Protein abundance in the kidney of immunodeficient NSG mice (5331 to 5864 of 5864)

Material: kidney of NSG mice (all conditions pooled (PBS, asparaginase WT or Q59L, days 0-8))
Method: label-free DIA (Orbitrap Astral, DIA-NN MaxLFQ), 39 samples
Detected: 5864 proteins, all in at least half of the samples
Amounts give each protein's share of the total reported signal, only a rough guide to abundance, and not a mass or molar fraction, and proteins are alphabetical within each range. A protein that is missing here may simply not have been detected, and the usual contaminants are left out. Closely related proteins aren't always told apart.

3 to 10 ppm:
Aaas; Abcc1; Abcc6; Abhd2; Abhd6; Abi3; Abl1; Adam17; Adcy6; Agap3; Agpat5; Ahdc1; Aida; Akap8l; Aldh18a1; Amotl2; Anapc4; Angel2; Ankrd13c; Ankrd27; Ankrd49.
Ap1g2; Ap4e1; Ap4s1; Ap5b1; Apbb1ip; Apbb2; Apc; Apoc4; Arhgef6; Arid4b; Asdurf; Atg2a; Atg4b; Atn1; Atp13a3; Atp2c1; Atp6v0a2; Atxn1l; Axin1; B4gat1; Bbs7.
Bcap29; Bco2; Bin3; Blnk; Bltp3a; Blzf1; Bmpr2; Bms1; Borcs7; Bpifa2; Bpnt2; Bptf; Bspry; Btbd17; Bud13; C1qc; C1qtnf5; Casc3; Cav2; Cblb; Cbll1.
Cckar; Ccnt1; Cd9; Cdcp1; Cdk18; Cdkal1; Cdkn1c; Cdr2; Celsr2; Cep131; Cep43; Cep68; Cfap20; Cir1; Cldn8; Cluap1; Cnksr3; Cnnm2; Cnst; Cog8; Crtap.
Ctu2; Cuedc2; Cybc1; Cyp2j11; Cyth3; Dapk3; Dcaf13; Dcaf6; Ddx24; Ddx28; Ddx56; Def8; Depdc7; Derpc; Dgkd; Dhps; Dip2a; Dlc1; Dlg5; Dmac2; Dnaaf5.
Dnajb9; Dnajc15; Dnmt3a; Dock6; Dpcd; Dtnbp1; Dut; Dxo; E2f4; Eapp; Ecd; Eef1akmt2; Ehbp1; Ehbp1l1; Eif1ad; Elf1; Elmod2; Elp4; Enpp2; Ep400; Erf.
Erg28; Ero1b; Evc; Fam135a; Fam210b; Fam3c; Fam76a; Fas; Fbln2; Fbxo38; Fbxw11; Fbxw5; Fcn1; Fer; Fhip1b; Fkbp10; Flt1; Fmn1; Focad; Fras1; FRRS1.
Fto; Furin; Fut11; Fyttd1; Gbp3; Ggh; Gimap8; Git2; Gmfg; Gna12; Gpatch1; Gpc1; Grb14; Gse1; Gtf2h2; Gtpbp10; Gtpbp6; Gucy1a2; H2-Ab1; Hdac4; Hdac7.
Heg1; Hemk2; Hps3; Hps5; Hs2st1; Hyal2; Ifi205a; Ifit2; Ift122; Ift172; Ift43; Ift46; Iftap; Igf2bp2; Igfbp3; Igfbp5; Igsf5; Il6st; Ilkap; Impa2; Inf2.
Ints10; Ints11; Ints12; Ints4; Ints6; Ints9; Ipo11; Iqce; Itga2; Itgb4; Itgb5; Itpk1; Itpkc; Jmjd7; Kcnab2; Keap1; Kiaa2013; Kifap3; Kti12; Lamc3; Llph.
Loxl1; Lpin1; Lrch3; Lrrc8c; Lsg1; Man1b1; Map2k7; Map7d1; Mapre3; Mcat; Med1; Med19; Med30; Med8; Mef2d; Mfsd10; Mgat5; Mief1; Minpp1; Mmtag2; Mon1a.
Morf4l2; Mospd2; Mpeg1; Mre11; Mrm3; Mrtfa; Msantd4; Msrb3; Mst1; Mtfmt; Mtmr7; Muc1; Myzap; N4bp1; Nab2; Nbeal1; Nbeal2; Nbr1; Ncbp2; Neurl4; Nfatc2.
Nfix; Nfrkb; Nfya; Nkap; Nktr; Noc3l; Nol8; Nova1; Npc1; Nphs1; Nr2c2; Nrcam; Nrm; Ntn4; Nucks1; Nudt10/Nudt11; Otud5; Otulin; P4ha2; Pacc1; Palmd.
Parp10; Pcbp3; Pcdh17; Pcdh7; Pcolce; Pde3a; Pde5a; Pdzrn3; Pelp1; Pex10; Pex11b; Phf10; Phf14; Phip; Pi4kb; Piezo1; Pigg; Pigo; Pik3ca; Pik3r2; Pip5k1a.
Pla2g7; Pla2r1; Pld1; Pltp; Plxna1; Pnisr; Pno1; Pold1; Polr2g; Polr2j; Polr3b; Polr3c; Polr3f; Ppp1r9a; Ppp2r5c; Ppp2r5e; Ppp6r2; Prdm2; Prkcb; Prkce; Prkd2.
Prkg1; Prkrip1; Prnp; Prob1; Psmc3ip; Ptcd1; Ptdss2; Ptgfrn; Ptpn3; Ptprc; Ptrhd1; UPF0688 protein C1orf174 homolog (Q80WR5); UPF0415 protein C7orf25 homolog (Q91WD4); Ashwin (Q922M7); Mitochondrial protein C2orf69 homolog (Q9D9H8); R3hdm2; Rab25; Rab27a; Rad54l; Rae1; Rasa2.
Rasa3; Rbms2; Reep3; Retreg3; Rexo4; Rfc1; Rflnb; Rfx1; Rhpn1; Rictor; Rint1; Rit1; Rmnd5a; Rnf187; Robo4; Rpl22l1; Rprd1a; Rreb1; Rrp15; Rrp1b; Rrs1.
Rxra; Scaf4; Scamp2; Scrn1; Scyl3; Sec14l1; Setd1a; Sfswap; Sft2d2; Sgsh; Sh3bp5l; Sh3pxd2b; Sipa1l3; Sirt1; Slc19a3; Slc22a23; Slc23a2; Slc2a9; Slc30a6; Slc35a1; Slc5a6.
Slc7a5; Slco2a1; Smad3; Smap; Smc2; Smg9; Sms; Snip1; Snrnp27; Snx11; Sort1; Sos2; Sowahb; Sp3; Spats2; Stau2; Steap2; Stx16; Suco; Suds3; Sult1a1.
Surf2; Synm; Tab2; Tada3; Taf15; Taf7; Tap1; Tap2; Tapt1; Tasor; Tbc1d24; Tbce; Tbl2; Tbx2; Tceal5; Tdg; Tdp2; Tek; Tent4b; Terf2; Tgtp2/Tgtp1.
Th; Thnsl1; Tie1; Tle5; Tmem160; Tmem165; Tmem168; Tmprss5; Tnip1; Traf7; Trak1; Trim21; Trim24; Trim65; Trio; Trmt112; Trmt6; Tsr1; Ttyh2; Tubb3; Tubgcp2.
Ube2f; Ubr1; Ubr3; Ubxn2b; Ushbp1; Usp32; Usp33; Usp46; Utp15; Utp18; Vangl1; Vasn; Vcan; Vipas39; Vldlr; Vps37a; Vps72; Was; Wdr24; Wdr3; Wdr46.
Wdr5; Wdr70; Wfs1; Wiz; Xpc; Xrcc4; Yif1a; Ythdc1; Ythdf2; Zbed3; Zer1; Zfp512b; Zgpat; Zmym2; Zmym3; Zmym4; Znf318; Znf503; Zw10.

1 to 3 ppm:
Arap2; B3glct; Bach1; C1galt1; Ccdc102a; Ccnt2; Cspp1; Emilin2; Etnk1; Exosc6; Fam171a1; Fbxo21; Fdx1; Golt1b; Gosr2; Il17ra; Jmjd1c; Khnyn; Med17; Med23; Mkrn1; Nab1; Ncoa6; Nle1.
Nop9; Prkag3; Prkca; Ptprs; Pyroxd1; Rab1b; Rb1cc1; Rftn1; Rhog; Riox1; Rlim; Rps6ka4; Slc4a7; Spg11; Srfbp1; Stk11; Stk11ip; Stx2; Sumo3; Tmem129; Tram1; Trim26; Trmt11; Trub2.
Uimc1; Usf2; Usp12; Uxt; Wdr54.